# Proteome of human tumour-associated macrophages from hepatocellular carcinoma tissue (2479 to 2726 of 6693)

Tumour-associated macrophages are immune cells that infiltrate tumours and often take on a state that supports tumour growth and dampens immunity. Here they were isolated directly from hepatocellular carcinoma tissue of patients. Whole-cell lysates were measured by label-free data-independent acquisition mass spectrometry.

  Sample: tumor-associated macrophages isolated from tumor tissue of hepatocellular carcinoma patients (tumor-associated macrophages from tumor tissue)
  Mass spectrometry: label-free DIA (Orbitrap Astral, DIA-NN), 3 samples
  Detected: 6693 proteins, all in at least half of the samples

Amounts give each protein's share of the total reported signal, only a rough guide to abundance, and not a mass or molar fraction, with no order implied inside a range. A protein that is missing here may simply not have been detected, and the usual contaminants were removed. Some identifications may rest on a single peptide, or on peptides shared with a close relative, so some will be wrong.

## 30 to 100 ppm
gene name,protein name
ABT1,Activator of basal transcription 1
ACAD8,"Isobutyryl-CoA dehydrogenase, mitochondrial"
ACADSB,"Short/branched chain specific acyl-CoA dehydrogenase, mitochondrial"
ACTR1A,Alpha-centractin
ADAM17,Disintegrin and metalloproteinase domain-containing protein 17
ADO,2-aminoethanethiol dioxygenase
AIMP1,Aminoacyl tRNA synthase complex-interacting multifunctional protein 1
AK4,"Adenylate kinase 4, mitochondrial"
AKAP9,A-kinase anchoring protein 9
ALDH1B1,"Aldehyde dehydrogenase X, mitochondrial"
ANKRD31,Ankyrin repeat domain-containing protein 31
APOL2,Apolipoprotein L2
ARHGAP17,Rho GTPase-activating protein 17
ARHGAP45,Rho GTPase-activating protein 45
ARHGEF1,Rho guanine nucleotide exchange factor 1
ARMC8,Armadillo repeat-containing protein 8
ATF3,Cyclic AMP-dependent transcription factor ATF-3
ATP1B1,Sodium/potassium-transporting ATPase subunit beta-1
BAG6,Large proline-rich protein BAG6
BAX,Apoptosis regulator BAX
BMS1,Ribosome biogenesis protein BMS1 homolog
BOLA2,BolA-like protein 2
BOLA2B,BolA family member 2B
BORCS6,BLOC-1-related complex subunit 6
C1orf52,UPF0690 protein C1orf52
C9,Complement component C9
C9orf78,Splicing factor C9orf78
CAMK2A,calcium/calmodulin-dependent protein kinase
CARM1,Histone-arginine methyltransferase CARM1
CBR3,Carbonyl reductase [NADPH] 3
CC2D1B,Coiled-coil and C2 domain containing 1B
CCS,Copper chaperone for superoxide dismutase
CHLSN,Protein cholesin
CHMP1A,Charged multivesicular body protein 1A
COL4A1,Collagen alpha-1(IV) chain
COL4A2,Collagen alpha-2(IV) chain
COL6A3,Collagen alpha-3(VI) chain
CRABP2,Cellular retinoic acid-binding protein 2
CREBZF,CREB/ATF bZIP transcription factor
CRYZ,Quinone oxidoreductase
CSE1L,Exportin-2
CSF1,Macrophage colony-stimulating factor 1
CTBS,Di-N-acetylchitobiase
DAD1,Dolichyl-diphosphooligosaccharide--protein glycosyltransferase subunit DAD1
DCTN3,Dynactin subunit 3
DDX10,Probable ATP-dependent RNA helicase DDX10
DDX23,Probable ATP-dependent RNA helicase DDX23
DDX24,ATP-dependent RNA helicase DDX24
DDX41,Probable ATP-dependent RNA helicase DDX41
DIAPH1,Protein diaphanous homolog 1
DMAP1,DNA methyltransferase 1-associated protein 1
DNAAF4,Dynein axonemal assembly factor 4
DNAJC1,DnaJ homolog subfamily C member 1
DOCK8,Dedicator of cytokinesis protein 8
DYNC1I2,Cytoplasmic dynein 1 intermediate chain 2
DYNC1LI1,Cytoplasmic dynein 1 light intermediate chain 1
DYNC2H1,Cytoplasmic dynein 2 heavy chain 1
E9PNW4,CD59 glycoprotein
ECSIT,"Evolutionarily conserved signaling intermediate in Toll pathway, mitochondrial"
EFCC1,EF-hand and coiled-coil domain-containing protein 1
EHD4,EH domain-containing protein 4
EIF1,Eukaryotic translation initiation factor 1
EIF2A,Eukaryotic translation initiation factor 2A
EIF4B,Eukaryotic translation initiation factor 4B
EIF4G1,Eukaryotic translation initiation factor 4 gamma 1
EIF4G2,Eukaryotic translation initiation factor 4 gamma 2
ELOVL5,Very long chain fatty acid elongase 5
ENDOG,"Endonuclease G, mitochondrial"
ENOPH1,Enolase-phosphatase E1
EPRS1,Bifunctional glutamate/proline--tRNA ligase
EPS15,Epidermal growth factor receptor pathway substrate 15
FAM3C,Protein FAM3C
FBP1,"Fructose-1,6-bisphosphatase 1"
FBXL19,F-box/LRR-repeat protein 19
FKBP15,FK506-binding protein 15
FKBP4,Peptidyl-prolyl cis-trans isomerase FKBP4
FLYWCH2,FLYWCH family member 2
FOXK2,Forkhead box protein K2
FRMPD3,FERM and PDZ domain-containing protein 3
FRMPD4,FERM and PDZ domain-containing protein 4
FXR1,RNA-binding protein FXR1
GALNT2,Polypeptide N-acetylgalactosaminyltransferase 2
GAMT,Guanidinoacetate N-methyltransferase
GH1,Somatotropin
GMFB,Glia maturation factor beta
GNAI3,Guanine nucleotide-binding protein G(i) subunit alpha-3
GNPTG,N-acetylglucosamine-1-phosphotransferase subunit gamma
GON7,EKC/KEOPS complex subunit GON7
GOPC,Golgi-associated PDZ and coiled-coil motif-containing protein
GOSR1,Golgi SNAP receptor complex member 1
GPX3,Glutathione peroxidase 3
GPX7,Glutathione peroxidase 7
GRWD1,Glutamate-rich WD repeat-containing protein 1
GSTM3,Glutathione S-transferase Mu 3
GTF2F1,General transcription factor IIF subunit 1
H2BC26,Histone H2B type 3-B
HCRTR1,Orexin/Hypocretin receptor type 1
HMOX2,Heme oxygenase 2
HSP90AB3P,Putative heat shock protein HSP 90-beta-3
HSPG2,Basement membrane-specific heparan sulfate proteoglycan core protein
ICAM5,Intercellular adhesion molecule 5
IMP3,U3 small nucleolar ribonucleoprotein protein IMP3
IMP4,U3 small nucleolar ribonucleoprotein protein IMP4
IRAG2,"Inositol 1,4,5-triphosphate receptor associated 2"
IRF2BP1,Interferon regulatory factor 2-binding protein 1
IRF2BPL,Probable E3 ubiquitin-protein ligase IRF2BPL
JAGN1,Protein jagunal homolog 1
JPT1,Jupiter microtubule associated homolog 1
KDM5C,Lysine-specific demethylase 5C
KLC2,Kinesin light chain 2
LAMC1,Laminin subunit gamma-1
LARS2,"Leucine--tRNA ligase, mitochondrial"
LMF1,Lipase maturation factor
LRRK2,Leucine-rich repeat serine/threonine-protein kinase 2
LSM12,Protein LSM12
LYRM4,LYR motif-containing protein 4
LYST,Lysosomal-trafficking regulator
MAFF,Transcription factor MafF
MAP2K1,Dual specificity mitogen-activated protein kinase kinase 1
MAPK1IP1L,MAPK-interacting and spindle-stabilizing protein-like
MARCKS,Myristoylated alanine-rich C-kinase substrate
MCM7,DNA replication licensing factor MCM7
MED16,Mediator complex subunit 16
METAP1,Methionine aminopeptidase 1
MORF4L2,Mortality factor 4-like protein 2
MPC2,Mitochondrial pyruvate carrier 2
MRPL2,Large ribosomal subunit protein uL2m
MRPL54,Large ribosomal subunit protein mL54
MRPL55,Large ribosomal subunit protein mL55
MRPS16,Small ribosomal subunit protein bS16m
MRPS17,Small ribosomal subunit protein uS17m
MRPS18B,Small ribosomal subunit protein mS40
MRPS30,Large ribosomal subunit protein mL65
MTIF2,"Translation initiation factor IF-2, mitochondrial"
MYBPC1,"Myosin-binding protein C, slow-type"
NAA10,N-alpha-acetyltransferase 10
NDUFAF1,"Complex I intermediate-associated protein 30, mitochondrial"
NDUFB6,NADH dehydrogenase [ubiquinone] 1 beta subcomplex subunit 6
NHERF1,Na(+)/H(+) exchange regulatory cofactor NHE-RF1
NMT1,Glycylpeptide N-tetradecanoyltransferase 1
NOP14,Nucleolar protein 14
NRGN,Neurogranin
NT5DC3,5'-nucleotidase domain-containing protein 3
NUDCD1,NudC domain-containing protein 1
NUDT19,Acyl-coenzyme A diphosphatase NUDT19
NUP155,Nuclear pore complex protein Nup155
PAFAH1B3,Platelet-activating factor acetylhydrolase IB subunit alpha1
PAIP1,Polyadenylate-binding protein-interacting protein 1
PDLIM4,PDZ and LIM domain protein 4
PDLIM5,PDZ and LIM domain protein 5
PEX14,Peroxisomal membrane protein PEX14
PFDN4,Prefoldin subunit 4
PIGS,GPI-anchor transamidase component PIGS
PIN1,Peptidyl-prolyl cis-trans isomerase NIMA-interacting 1
PIP4K2B,Phosphatidylinositol 5-phosphate 4-kinase type-2 beta
PLEKHM1,Pleckstrin homology and RUN domain containing M1
POLG,DNA polymerase subunit gamma-1
POLR1D,DNA-directed RNA polymerases I and III subunit RPAC2
POLR1F,DNA-directed RNA polymerase I subunit RPA43
POLR2J3,RNA polymerase II subunit J3
PPID,Peptidyl-prolyl cis-trans isomerase D
PPP3R1,Calcineurin subunit B type 1
PPP4R2,Serine/threonine-protein phosphatase 4 regulatory subunit 2
PPP6C,Serine/threonine-protein phosphatase 6 catalytic subunit
PPP6R3,Serine/threonine-protein phosphatase 6 regulatory subunit 3
PREP,Prolyl endopeptidase
PRKAR1A,cAMP-dependent protein kinase type I-alpha regulatory subunit
PRPF6,Pre-mRNA-processing factor 6
PSD4,PH and SEC7 domain-containing protein 4
PSMD10,26S proteasome non-ATPase regulatory subunit 10
PTMS,Parathymosin
PTPN6,Tyrosine-protein phosphatase non-receptor type 6
PUM3,Pumilio homolog 3
PUS10,tRNA pseudouridine synthase Pus10
RAB22A,Ras-related protein Rab-22A
RABGGTB,Geranylgeranyl transferase type-2 subunit beta
RAD54B,DNA repair and recombination protein RAD54B
RADX,RPA-related protein RADX
RALGAPA2,Ral GTPase-activating protein subunit alpha-2
RAMAC,RNA guanine-N7 methyltransferase activating subunit
RBBP6,E3 ubiquitin-protein ligase RBBP6
RBM4B,RNA-binding protein 4B
REXO2,RNA exonuclease 2
REXO4,RNA exonuclease 4
RHOG,Rho-related GTP-binding protein RhoG
RNMT,mRNA cap guanine-N(7) methyltransferase
RPIA,Ribose-5-phosphate isomerase
RPL36A,Large ribosomal subunit protein eL42
S100A8,Protein S100-A8
SAMM50,Sorting and assembly machinery component 50 homolog
SART3,"Spliceosome associated factor 3, U4/U6 recycling protein"
SCAMP3,Secretory carrier-associated membrane protein 3
SCAMP4,Secretory carrier-associated membrane protein 4
SDC2,Syndecan-2
SELENOH,Selenoprotein H
SELENON,Selenoprotein N
SEPTIN6,Septin-6
SERPINE2,Glia-derived nexin
SERPINF1,Pigment epithelium-derived factor
SIGLEC9,Sialic acid-binding Ig-like lectin 9
SLC17A5,Sialin
SLC25A13,"Electrogenic aspartate/glutamate antiporter SLC25A13, mitochondrial"
SLC27A4,Long-chain fatty acid transport protein 4
SMARCA2,SWI/SNF-related matrix-associated actin-dependent regulator of chromatin subfamily A member 2
SNAP29,Synaptosomal-associated protein 29
SNX1,Sorting nexin-1
SNX6,Sorting nexin
SNX9,Sorting nexin-9
SPMAP2,Sperm microtubule associated protein 2
SPTBN2,Spectrin beta chain
SREK1,Splicing regulatory glutamic acid and lysine rich protein 1
SRP54,Signal recognition particle subunit SRP54
STK24,non-specific serine/threonine protein kinase
STRN,Striatin
TACC1,Transforming acidic coiled-coil-containing protein 1
TAF12,Transcription initiation factor TFIID subunit 12
TATDN1,Deoxyribonuclease TATDN1
TBL3,Transducin beta-like protein 3
TERF2,Telomeric repeat-binding factor 2
TES,Testin
TFB2M,"Dimethyladenosine transferase 2, mitochondrial"
TFG,Protein TFG
TM9SF2,Transmembrane 9 superfamily member 2
TMEM258,Dolichyl-diphosphooligosaccharide--protein glycosyltransferase subunit TMEM258
TMEM33,Transmembrane protein 33
TMOD1,Tropomodulin-1
TOR1A,Torsin-1A
TOR1AIP2,Torsin-1A-interacting protein 2
TRAM1,Translocating chain-associated membrane protein 1
TRNT1,"CCA tRNA nucleotidyltransferase 1, mitochondrial"
TUBB8B,Tubulin beta 8B
TYROBP,TYRO protein tyrosine kinase-binding protein
UFL1,E3 UFM1-protein ligase 1
UQCC1,Ubiquinol-cytochrome c reductase complex assembly factor 1
UQCC6,Ubiquinol-cytochrome c reductase complex assembly factor 6
USO1,General vesicular transport factor p115
UTP3,Something about silencing protein 10
UTRN,Utrophin
WDR36,WD repeat-containing protein 36
WDR55,WD repeat-containing protein 55
WDR75,WD repeat-containing protein 75
WIPF1,WAS/WASL-interacting protein family member 1
WNK1,Serine/threonine-protein kinase WNK1
YEATS4,YEATS domain-containing protein 4
ZC3H11A,Zinc finger CCCH domain-containing protein 11A
ZC3HC1,Zinc finger C3HC-type containing 1
ZEB2,Zinc finger E-box-binding homeobox 2
ZNF512,Zinc finger protein 512